**Tmem35a Novel acetylcholine receptor chaperone in Rattus norvegicus [Q6JAM9]**

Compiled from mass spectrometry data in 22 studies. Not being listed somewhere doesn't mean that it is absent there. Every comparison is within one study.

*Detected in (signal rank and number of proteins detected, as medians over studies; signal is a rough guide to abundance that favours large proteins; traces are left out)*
* cerebellum molecular layer; no. 390 of 5100 (1 study)
* cultured neuronal cells; no. 480 of 6300 (1 study)
* cerebellar white matter; no. 450 of 4900 (1 study)
* spinal cord; no. 870 of 4900 (3 studies, 220 to 2100)
* hippocampus; no. 1300 of 5600 (5 studies, 700 to 1900)
* medial prefrontal cortex; no. 1200 of 4500 (1 study)
* trigeminal ganglion; no. 1600 of 4800 (1 study)
* medial amygdala; no. 1700 of 4500 (1 study)
* brain; no. 2000 of 3500 (3 studies, 1800 to 3300)
* neocortex; no. 2200 of 3300 (1 study)
* frontal cortex; no. 3200 of 5800 (2 studies, 2500 to 3900)
* bone marrow mesenchymal stromal cells; no. 4000 of 7300 (1 study)

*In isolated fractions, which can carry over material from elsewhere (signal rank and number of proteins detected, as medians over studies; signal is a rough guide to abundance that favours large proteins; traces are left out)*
* brain, synaptic vesicles; no. 550 of 3200 (1 study)

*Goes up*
* cryoapplication spinal cord injury site vs intact (15 h), in spinal cord of adult Sprague-Dawley rats: 1.6-fold (n=2)

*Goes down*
* doxorubicin vs saline, in hearts of young Sprague-Dawley rats, males and females pooled: 1.8-fold (n=6)